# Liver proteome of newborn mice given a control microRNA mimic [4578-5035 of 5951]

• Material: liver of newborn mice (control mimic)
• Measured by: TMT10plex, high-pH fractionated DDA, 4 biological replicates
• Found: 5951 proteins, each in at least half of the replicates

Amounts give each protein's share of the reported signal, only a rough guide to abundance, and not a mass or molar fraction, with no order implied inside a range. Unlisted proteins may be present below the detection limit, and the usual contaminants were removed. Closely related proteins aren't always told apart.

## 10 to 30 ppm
• Abhd17a – Alpha/beta hydrolase domain-containing protein 17A
• Acyp2 – Acylphosphatase-2
• Adgrg1 – Adhesion G-protein coupled receptor G1
• Adnp – Activity-dependent neuroprotector homeobox protein
• Ahctf1 – Protein ELYS
• Akr1c12 – Aldo-keto reductase a
• Alg1 – Chitobiosyldiphosphodolichol beta-mannosyltransferase
• Als2 – Alsin
• Alyref2 – Aly/REF export factor 2
• Ampd1 – AMP deaminase 1
• Ankrd44 – Serine/threonine-protein phosphatase 6 regulatory ankyrin repeat subunit B
• Anks1a – Ankyrin repeat and SAM domain-containing protein 1A
• Anp32e – Acidic leucine-rich nuclear phosphoprotein 32 family member E
• Ap1ar – AP1AR
• Apobec3 – DNA dC->dU-editing enzyme APOBEC-3
• Arhgap12 – Rho GTPase-activating protein 12
• Arid4a – AT-rich interactive domain-containing protein 4A
• Arl6ip4 – ADP-ribosylation factor-like protein 6-interacting protein 4
• Ascc1 – Activating signal cointegrator 1 complex subunit 1
• B2m – Beta-2-microglobulin
• Bak1 – Bcl-2 homologous antagonist/killer
• Baz1a – Bromodomain adjacent to zinc finger domain protein 1A
• Bet1l – BET1-like protein
• C1galt1 – Glycoprotein-N-acetylgalactosamine 3-beta-galactosyltransferase 1
• Cbr3 – Carbonyl reductase [NADPH] 3
• Ccdc91 – Coiled-coil domain-containing protein 91
• Ccnd3 – G1/S-specific cyclin-D3
• Cd48 – CD48 antigen
• Clec4g – C-type lectin domain family 4 member G
• Cnot2 – CCR4-NOT transcription complex subunit 2
• Cnot9 – CCR4-NOT transcription complex subunit 9
• Coa6 – Cytochrome c oxidase assembly factor 6 homolog
• Col3a1 – Collagen alpha-1(III) chain
• Col5a1 – Collagen alpha-1(V) chain
• Cpsf4 – Cleavage and polyadenylation specificity factor subunit 4
• Creld1 – Protein disulfide isomerase Creld1
• Cyb5r1 – NADH-cytochrome b5 reductase 1
• Cyp2c50 – Cytochrome P450 2C50
• Dck – Deoxycytidine kinase
• Ddx41 – Probable ATP-dependent RNA helicase DDX41
• Dglucy – D-glutamate cyclase, mitochondrial
• Dimt1 – Dimethyladenosine transferase
• Dip2b – Disco-interacting protein 2 homolog B
• Dmxl1 – DmX-like protein 1
• Dph5 – Diphthine methyl ester synthase
• Dvl3 – Segment polarity protein dishevelled homolog DVL-3
• Dyrk1a – Dual specificity tyrosine-phosphorylation-regulated kinase 1A
• Ehmt1 – Histone-lysine N-methyltransferase EHMT1
• Elmod2 – ELMO domain-containing protein 2
• Emc8 – ER membrane protein complex subunit 8
• Eral1 – GTPase Era, mitochondrial
• Erg – Transcriptional regulator ERG
• Ero1b – ERO1-like protein beta
• Ess2 – Splicing factor ESS-2 homolog
• Fabp3 – Fatty acid-binding protein, heart
• Fam20c – Extracellular serine/threonine protein kinase FAM20C
• Fam219b – Protein FAM219B
• Fbn1 – Fibrillin-1
• Fhit – Bis(5'-adenosyl)-triphosphatase
• Fmnl2 – Formin-like protein 2
• Frmd8 – FERM domain-containing protein 8
• Fryl – FRY-like transcription coactivator
• Galnt4 – Polypeptide N-acetylgalactosaminyltransferase 4
• Gch1 – GTP cyclohydrolase 1
• Get3 – ATPase GET3
• Gpc3 – Glypican-3
• Gtf2h2 – General transcription factor IIH subunit 2
• Hdgfl3 – Hepatoma-derived growth factor-related protein 3
• Ibtk – Inhibitor of Bruton tyrosine kinase
• Ifrd2 – Interferon-related developmental regulator 2
• Ighg2c – Immunoglobulin heavy constant gamma 2C
• Ighm – Immunoglobulin heavy constant mu
• Ikzf1 – DNA-binding protein Ikaros
• Inhbc – Inhibin beta C chain
• Irf2bp1 – Interferon regulatory factor 2-binding protein 1
• Itga2 – Integrin alpha-2
• Kcmf1 – E3 ubiquitin-protein ligase KCMF1
• Kif22 – Kinesin-like protein KIF22
• Klhdc7a – Kelch domain-containing protein 7A
• Kntc1 – Kinetochore-associated protein 1
• Ldlrap1 – Low density lipoprotein receptor adapter protein 1
• LRWD1 – Leucine-rich repeat and WD repeat-containing protein 1
• Ltv1 – Protein LTV1 homolog
• Mad2l1 – Mitotic spindle assembly checkpoint protein MAD2A
• Man2b2 – Epididymis-specific alpha-mannosidase
• Map2 – Microtubule-associated protein 2
• Mars2 – Methionine--tRNA ligase, mitochondrial
• Mboat7 – Membrane-bound acylglycerophosphatidylinositol O-acyltransferase MBOAT7
• Mcc – Mutated in colorectal cancers
• Mcrip2 – MAPK regulated corepressor interacting protein 2
• Met – Hepatocyte growth factor receptor
• Mgat2 – Alpha-1,6-mannosyl-glycoprotein 2-beta-N-acetylglucosaminyltransferase
• Mindy1 – Ubiquitin carboxyl-terminal hydrolase MINDY-1
• Mlxipl – Carbohydrate-responsive element-binding protein
• Mob4 – MOB-like protein phocein
• Mocs2 – Molybdopterin synthase catalytic subunit
• Mre11 – Double-strand break repair protein MRE11
• Mrpl10 – Large ribosomal subunit protein uL10m
• Mrpl50 – Large ribosomal subunit protein mL50
• Mt3 – Metallothionein-3
• Mtmr12 – Myotubularin-related protein 12
• Mtmr9 – Myotubularin-related protein 9
• Ncald – Neurocalcin-delta
• Ncor2 – Nuclear receptor corepressor 2
• Nol9 – Polynucleotide 5'-hydroxyl-kinase NOL9
• Nsa2 – Ribosome biogenesis protein NSA2 homolog
• Nudt3 – Diphosphoinositol polyphosphate phosphohydrolase 1
• Ogfr – Opioid growth factor receptor
• Osbpl1a – Oxysterol-binding protein-related protein 1
• Ostf1 – Osteoclast-stimulating factor 1
• Pard3 – Partitioning defective 3 homolog
• Pex7 – Peroxisomal targeting signal 2 receptor
• Pfn2 – Profilin-2
• Phldb1 – Pleckstrin homology-like domain family B member 1
• Phyhd1 – Phytanoyl-CoA dioxygenase domain-containing protein 1
• Pigb – GPI alpha-1,2-mannosyltransferase 3
• Plscr1 – Phospholipid scramblase 1
• Pofut1 – GDP-fucose protein O-fucosyltransferase 1
• Prkaa2 – 5'-AMP-activated protein kinase catalytic subunit alpha-2
• Prmt3 – Protein arginine N-methyltransferase 3
• Pros1 – Vitamin K-dependent protein S
• Prxl2b – Prostamide/prostaglandin F synthase
• Ptk2b – Protein-tyrosine kinase 2-beta
• Ptn – Pleiotrophin
• Pvr – Poliovirus receptor
• Q8K039 – Uncharacterized protein KIAA1143 homolog
• Q9CYI0 – Protein Njmu-R1
• Ralgps2 – Ras-specific guanine nucleotide-releasing factor RalGPS2
• Rbl1 – Retinoblastoma-like protein 1
• Rdh10 – Retinol dehydrogenase 10
• Rftn1 – Raftlin
• Rmnd5a – E3 ubiquitin-protein ligase RMND5A
• Rnf121 – E3 ubiquitin ligase Rnf121
• RO60 – RNA-binding protein Ro60
• Rpp38 – Ribonuclease P protein subunit p38
• Rps6kb2 – Ribosomal protein S6 kinase beta-2
• Rsad2 – S-adenosylmethionine-dependent nucleotide dehydratase RSAD2
• Saysd1 – SAYSvFN domain-containing protein 1
• Sec16b – Protein transport protein Sec16B
• Serpinb6b – NK13
• Sfxn3 – Sideroflexin-3
• Sgk2 – Serine/threonine-protein kinase Sgk2
• Sh3bgrl2 – SH3 domain-binding glutamic acid-rich-like protein 2
• Sil1 – Nucleotide exchange factor SIL1
• Slc10a5 – Sodium/bile acid cotransporter 5
• Slc25a29 – Mitochondrial basic amino acids transporter
• Slc25a51 – Mitochondrial nicotinamide adenine dinucleotide transporter SLC25A51
• Slc30a9 – Proton-coupled zinc antiporter SLC30A9, mitochondrial
• Slc38a5 – Sodium-coupled neutral amino acid transporter 5
• Spp2 – Secreted phosphoprotein 24
• Ssr1 – Translocon-associated protein subunit alpha
• Stard7 – StAR-related lipid transfer protein 7, mitochondrial
• Stx16 – Syntaxin-16
• Taf10 – Transcription initiation factor TFIID subunit 10
• Taok2 – Serine/threonine-protein kinase TAO2
• Tatdn1 – Deoxyribonuclease TATDN1
• Tbc1d10b – TBC1 domain family member 10B
• Tbc1d23 – TBC1 domain family member 23
• Tbc1d4 – TBC1 domain family member 4
• Tfip11 – Tuftelin-interacting protein 11
• Thoc7 – THO complex subunit 7 homolog
• Timm23 – Mitochondrial import inner membrane translocase subunit Tim23
• Tp53bp1 – TP53-binding protein 1
• Tprg1l – Tumor protein p63-regulated gene 1-like protein
• Trim21 – E3 ubiquitin-protein ligase TRIM21
• Trmt11 – tRNA (guanine(10)-N(2))-methyltransferase TRMT11
• Tspan13 – Tetraspanin-13
• Tspan7 – Tetraspanin-7
• Tubb3 – Tubulin beta-3 chain
• Ubac1 – Ubiquitin-associated domain-containing protein 1
• Unc119b – Protein unc-119 homolog B
• Vac14 – Protein VAC14 homolog
• Wdr75 – WD repeat-containing protein 75
• Ylpm1 – YLP motif-containing protein 1
• Zdhhc17 – Palmitoyltransferase ZDHHC17
• Zftraf1 – Zinc finger TRAF-type-containing protein 1
• Zfyve26 – Zinc finger FYVE domain-containing protein 26
• Zg16 – Zymogen granule membrane protein 16
• Znf706 – Zinc finger protein 706
• Zng1 – Zinc-regulated GTPase metalloprotein activator 1
• Zwint – Outer kinetochore KNL1 complex subunit ZWINT

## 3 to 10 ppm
• 0610012G03Rik – RIKEN cDNA 0610012G03 gene
• Abcb1a – ATP-dependent translocase ABCB1
• Abr – Active breakpoint cluster region-related protein
• Acot9 – Acyl-coenzyme A thioesterase 9, mitochondrial
• Acyp1 – Acylphosphatase-1
• Adam9 – Disintegrin and metalloproteinase domain-containing protein 9
• Adck1 – AarF domain-containing protein kinase 1
• Adgrf5 – Adhesion G protein-coupled receptor F5
• Agmo – Alkylglycerol monooxygenase
• Amot – Angiomotin
• Ankle2 – Ankyrin repeat and LEM domain-containing protein 2
• Ap1g2 – AP-1 complex subunit gamma-like 2
• Apbb1ip – Amyloid beta A4 precursor protein-binding family B member 1-interacting protein
• Aptx – Aprataxin
• Arhgef40 – Rho guanine nucleotide exchange factor 40
• Armh3 – Armadillo-like helical domain-containing protein 3
• Armt1 – Damage-control phosphatase ARMT1
• Bacc1 – BPTF-associated chromatin complex component 1
• Bcas3 – BCAS3 microtubule associated cell migration factor
• Bcr – Breakpoint cluster region protein
• Bicd2 – Protein bicaudal D homolog 2
• Bin3 – Bridging integrator 3
• Bmp2k – BMP-2-inducible protein kinase
• Brd2 – Bromodomain-containing protein 2
• Btaf1 – B-TFIID TATA-box-binding protein-associated factor 1
• Btd – Biotinidase
• C2cd5 – C2 domain-containing protein 5
• Cab39l – Calcium-binding protein 39-like
• Ccdc88b – Coiled-coil domain-containing protein 88B
• Ccnh – Cyclin-H
• Cd5l – CD5 antigen-like
• Cdc42bpg – Serine/threonine-protein kinase MRCK gamma
• Cdk12 – Cyclin-dependent kinase 12
• Cebpe – CCAAT/enhancer-binding protein epsilon
• Celf2 – CUGBP Elav-like family member 2
• Cfhr4 – Complement factor H-related 4
• Chek1 – Serine/threonine-protein kinase Chk1
• Chek2 – Serine/threonine-protein kinase Chk2
• Chsy3 – Chondroitin sulfate synthase 3
• Chuk – Inhibitor of nuclear factor kappa-B kinase subunit alpha
• Clcn3 – H(+)/Cl(-) exchange transporter 3
• Clic5 – Chloride intracellular channel protein 5
• Cln5 – Bis(monoacylglycero)phosphate synthase CLN5
• Cnot10 – CCR4-NOT transcription complex subunit 10
• Commd5 – COMM domain-containing protein 5
• Cops8 – COP9 signalosome complex subunit 8
• Cox19 – Cytochrome c oxidase assembly protein COX19
• Crbn – Protein cereblon
• Creb1 – Cyclic AMP-responsive element-binding protein 1
• Crebbp – Histone lysine acetyltransferase CREBBP
• Csn1s2b – Alpha-S2-casein-like B
• Csn3 – Kappa-casein
• Cwc22 – Pre-mRNA-splicing factor CWC22 homolog
• Cwf19l2 – CWF19-like protein 2
• Dcaf6 – DDB1- and CUL4-associated factor 6
• Ddx31 – ATP-dependent DNA helicase DDX31
• Depdc7 – DEP domain-containing protein 7
• Dnaaf5 – Dynein axonemal assembly factor 5
• Dtnb – Dystrobrevin beta
• Edc3 – Enhancer of mRNA-decapping protein 3
• Efnb1 – Ephrin-B1
• Ehbp1 – EH domain-binding protein 1
• Eif2ak4 – eIF-2-alpha kinase GCN2
• Ell – RNA polymerase II elongation factor ELL
• Eogt – EGF domain-specific O-linked N-acetylglucosamine transferase
• Esf1 – ESF1 homolog
• Exoc3 – Exocyst complex component 3
• Fam20b – Glycosaminoglycan xylosylkinase
• Far1 – Fatty acyl-CoA reductase 1
• Fars2 – Phenylalanine--tRNA ligase, mitochondrial
• Fer – Tyrosine-protein kinase Fer
• Filip1l – Filamin A-interacting protein 1-like
• Fnta – Protein farnesyltransferase/geranylgeranyltransferase type-1 subunit alpha
• Focad – Focadhesin
• Fpgs – Folylpolyglutamate synthase, mitochondrial
• FRRS1 – Ferric-chelate reductase 1
• Fuca1 – Tissue alpha-L-fucosidase
• Fut11 – GDP-fucose protein O-fucosyltransferase 4
• Ganc – Neutral alpha-glucosidase C
• Gchfr – GTP cyclohydrolase 1 feedback regulatory protein
• Ggact – Gamma-glutamylaminecyclotransferase
• Gnpnat1 – Glucosamine 6-phosphate N-acetyltransferase
• Golph3l – Golgi phosphoprotein 3-like
• Gstm4 – Glutathione S-transferase Mu 4
• Gtpbp2 – GTP-binding protein 2
• Gzf1 – GDNF-inducible zinc finger protein 1
• H2-DMa – Class II histocompatibility antigen, M alpha chain
• Haus5 – HAUS augmin-like complex subunit 5
• Herpud1 – Homocysteine-responsive endoplasmic reticulum-resident ubiquitin-like domain member 1 protein
• Hmmr – Hyaluronan mediated motility receptor
• Homer1 – Homer protein homolog 1
• Hspa12a – Heat shock 70 kDa protein 12A
• Igkv13-84 – Immunoglobulin kappa chain variable 13-84
• Igsf8 – Immunoglobulin superfamily member 8
• Il18 – Interleukin-18
• Ing5 – Inhibitor of growth protein 5
• Ints11 – Integrator complex subunit 11
• IntS13 – Integrator complex subunit 13
• Isg20l2 – Interferon-stimulated 20 kDa exonuclease-like 2
• Itm2a – Integral membrane protein 2A
• Jmy – Junction-mediating and -regulatory protein
• Kdm5c – Lysine-specific demethylase 5C
• Khnyn – Protein KHNYN
• Krr1 – KRR1 small subunit processome component homolog
• Lage3 – EKC/KEOPS complex subunit Lage3
• Lamtor1 – Ragulator complex protein LAMTOR1
• Lcat – Phosphatidylcholine-sterol acyltransferase
• Ldah – Lipid droplet-associated hydrolase
• Ldhd – Probable D-lactate dehydrogenase, mitochondrial
• Lgalsl – Galectin-related protein
• Lmf1 – Lipase maturation factor 1
• Lpcat3 – Lysophospholipid acyltransferase 5
• Lrch1 – Leucine-rich repeat and calponin homology domain-containing protein 1
• Lrrc8a – Volume-regulated anion channel subunit LRRC8A
• Lrrc8c – Volume-regulated anion channel subunit LRRC8C
• Maea – E3 ubiquitin-protein transferase MAEA
• Map3k4 – Mitogen-activated protein kinase kinase kinase 4
• Max – Protein max
• Mb – Myoglobin
• Mblac2 – Acyl-coenzyme A thioesterase MBLAC2
• Mcl1 – Induced myeloid leukemia cell differentiation protein Mcl-1 homolog
• Meaf6 – Chromatin modification-related protein MEAF6
• Mest – Mesoderm-specific transcript protein
• Mgrn1 – E3 ubiquitin-protein ligase MGRN1
• Mier1 – Mesoderm induction early response protein 1
• Mios – GATOR2 complex protein MIOS
• Mpdu1 – Mannose-P-dolichol utilization defect 1 protein
• Mrpl14 – Large ribosomal subunit protein uL14m
• Mrpl33 – Large ribosomal subunit protein bL33m
• Mtfp1 – Mitochondrial fission process protein 1
• Mtres1 – Mitochondrial transcription rescue factor 1
• Mvb12a – Multivesicular body subunit 12A
• Myh13 – Myosin, heavy polypeptide 13, skeletal muscle
• Myo19 – Unconventional myosin-XIX
• Naa12 – N-terminal amino-acid N(alpha)-acetyltransferase NatA
• Nbn – Nibrin
• Ndufa4l2 – NADH dehydrogenase [ubiquinone] 1 alpha subcomplex subunit 4-like 2
• Ndufaf1 – Complex I intermediate-associated protein 30, mitochondrial
• Ndufaf4 – NADH dehydrogenase [ubiquinone] 1 alpha subcomplex assembly factor 4
• Nectin1 – Nectin-1
• Nme6 – Nucleoside diphosphate kinase 6
• Noc4l – Nucleolar complex protein 4 homolog
• Nostrin – Nostrin
• Npnt – Nephronectin
• Nr2f6 – Nuclear receptor subfamily 2 group F member 6
• Nrap – Nebulin-related-anchoring protein
• Nras – GTPase NRas
• Nsd2 – Histone-lysine N-methyltransferase NSD2
• Nt5c3b – 7-methylguanosine phosphate-specific 5'-nucleotidase
• Nudt13 – NAD(P)H pyrophosphatase NUDT13, mitochondrial
• Osbpl2 – Oxysterol-binding protein-related protein 2
• Ostm1 – Osteopetrosis-associated transmembrane protein 1
• Ovca2 – Esterase OVCA2
• P10404 – MLV-related proviral Env polyprotein
• Paip2 – Polyadenylate-binding protein-interacting protein 2
• Pank2 – Pantothenate kinase 2, mitochondrial
• Parl – Presenilin-associated rhomboid-like protein, mitochondrial
• Patj – InaD-like protein
• Pbxip1 – Pre-B-cell leukemia transcription factor-interacting protein 1
• Pde4dip – Myomegalin
• Pex39 – Peroxisomal biogenesis factor 39
• Phip – PH-interacting protein
• Pik3cd – Phosphatidylinositol 4,5-bisphosphate 3-kinase catalytic subunit delta isoform
• Pikfyve – 1-phosphatidylinositol 3-phosphate 5-kinase
• Pip4p1 – Type 1 phosphatidylinositol 4,5-bisphosphate 4-phosphatase
• Pla1a – Phospholipase A1 member A
• Pop4 – Ribonuclease P protein subunit p29
• Ppp1r13b – Apoptosis-stimulating of p53 protein 1
• Prim1 – DNA primase small subunit
• Prkdc – DNA-dependent protein kinase catalytic subunit
• Prkg1 – cGMP-dependent protein kinase 1
• Prmt6 – Protein arginine N-methyltransferase 6
• Prph – Peripherin
• Ptpmt1 – Phosphatidylglycerophosphatase and protein-tyrosine phosphatase 1
• Pxmp4 – Peroxisomal membrane protein 4
• Pyroxd1 – Pyridine nucleotide-disulfide oxidoreductase domain-containing protein 1
• Q8VE95 – UPF0598 protein C8orf82 homolog
• Rabggtb – Geranylgeranyl transferase type-2 subunit beta
• Ranbp9 – Ran-binding protein 9
• Rasa1 – RAS p21 protein activator 1
• Rbbp4 – Histone-binding protein RBBP4
• Rbks – Ribokinase
• Rbm19 – Probable RNA-binding protein 19
• Rcl1 – RNA 3'-terminal phosphate cyclase-like protein
• Rdh16 – Retinol dehydrogenase 16
• Rnf2 – E3 ubiquitin-protein ligase RING2
• Robo1 – Roundabout homolog 1
• rp9 – Retinitis pigmentosa 9 protein homolog
• Rpia – Ribose-5-phosphate isomerase
• Rpp30 – Ribonuclease P protein subunit p30
• Rps6ka4 – Ribosomal protein S6 kinase alpha-4
• Rpusd4 – Pseudouridylate synthase RPUSD4, mitochondrial
• Rsbn1l – Round spermatid basic protein 1-like
• Ryr1 – Ryanodine receptor 1
• S100a13 – Protein S100-A13
• Sash1 – SAM and SH3 domain-containing protein 1
• Scfd2 – Sec1 family domain-containing protein 2
• Sdcbp – Syntenin-1
• Selenbp2 – Selenium-binding protein 2
• Setd1a – Histone-lysine N-methyltransferase SETD1A
• Sgk3 – Serine/threonine-protein kinase Sgk3
• Shfl – Shiftless antiviral inhibitor of ribosomal frameshifting protein homolog
• Sirpa – Tyrosine-protein phosphatase non-receptor type substrate 1
• Sirt3 – NAD-dependent protein deacetylase sirtuin-3
• Slc15a4 – Solute carrier family 15 member 4
• Slc1a5 – Neutral amino acid transporter B(0)
• Slc22a23 – Solute carrier family 22 member 23
• Slc30a7 – Zinc transporter 7
• Slc39a11 – Zinc transporter ZIP11
• Slc43a1 – Large neutral amino acids transporter small subunit 3
• Slc43a2 – Large neutral amino acids transporter small subunit 4
• Slx9 – Ribosome biogenesis protein SLX9 homolog
• Smad3 – Mothers against decapentaplegic homolog 3
• Sms – Spermine synthase
• Snrpc – U1 small nuclear ribonucleoprotein C
• Snx30 – Sorting nexin-30
• Sox5 – Transcription factor SOX-5
• Spag5 – Sperm-associated antigen 5
• Spg11 – Spatacsin
• Spty2d1 – Protein SPT2 homolog
• Ssna1 – Microtubule nucleation factor SSNA1
• Stap2 – Signal-transducing adaptor protein 2
• Stk25 – Serine/threonine-protein kinase 25
• Stx2 – Syntaxin-2
• Suds3 – Sin3 histone deacetylase corepressor complex component SDS3
• Sugp1 – SURP and G-patch domain-containing protein 1
• Taf1 – Transcription initiation factor TFIID subunit 1
• Taf9 – Transcription initiation factor TFIID subunit 9
• Taok1 – Serine/threonine-protein kinase TAO1
• Tbxas1 – Thromboxane-A synthase
• Tdrd3 – Tudor domain-containing protein 3
• Tgfb1 – Transforming growth factor beta-1 proprotein
• Thy1 – Thy-1 membrane glycoprotein
• Tmbim6 – Bax inhibitor 1
• Tmcc3 – Transmembrane and coiled-coil domain protein 3
• Tmem33 – Transmembrane protein 33
• Tnip1 – TNFAIP3-interacting protein 1
• Tom1l1 – TOM1-like protein 1
• Top1mt – DNA topoisomerase I, mitochondrial
• Topbp1 – DNA topoisomerase 2-binding protein 1
• Trappc4 – Trafficking protein particle complex subunit 4
• Trim2 – Tripartite motif-containing protein 2
• Trim32 – E3 ubiquitin-protein ligase TRIM32
• Trmt6 – tRNA (adenine(58)-N(1))-methyltransferase non-catalytic subunit TRM6
• Trub1 – Pseudouridylate synthase TRUB1
• Tsc22d2 – TSC22 domain family protein 2
• Tspan14 – Tetraspanin-14
• Tspan9 – Tetraspanin-9
• Ttc13 – Tetratricopeptide repeat domain 13
• Ttc27 – Tetratricopeptide repeat protein 27
• Ttc5 – Tetratricopeptide repeat protein 5
• Tubgcp3 – Gamma-tubulin complex component 3
• Tvp23b – Golgi apparatus membrane protein TVP23 homolog B
• Tyk2 – Non-receptor tyrosine-protein kinase TYK2
• Ube2g1 – Ubiquitin-conjugating enzyme E2 G1
• Ube2r2 – Ubiquitin-conjugating enzyme E2 R2
• Ubxn8 – UBX domain-containing protein 8
• Uck2 – Uridine-cytidine kinase 2
• Uckl1 – Uridine-cytidine kinase-like 1
• Ugt3a1 – UDP-glucuronosyltransferase 3A1
• Vnn1 – Pantetheinase
• Vti1a – Vesicle transport through interaction with t-SNAREs homolog 1A
• Wap – Whey acidic protein
• Wdr12 – Ribosome biogenesis protein WDR12
• Wdr13 – WD repeat-containing protein 13
• Wdr45 – WD repeat domain phosphoinositide-interacting protein 4
• Wdr55 – WD repeat-containing protein 55
• Wdr70 – WD repeat-containing protein 70
• Wfs1 – Wolframin
• Wls – Protein wntless homolog
• Xpc – DNA repair protein complementing XP-C cells homolog
• Xpnpep3 – Xaa-Pro aminopeptidase 3
• Yif1a – Protein YIF1A
• Yod1 – Ubiquitin thioesterase OTU1
• Zc3h7a – Zinc finger CCCH type-containing 7 A
• Znf143 – Zinc finger protein 143
• Zswim8 – Zinc finger SWIM domain-containing protein 8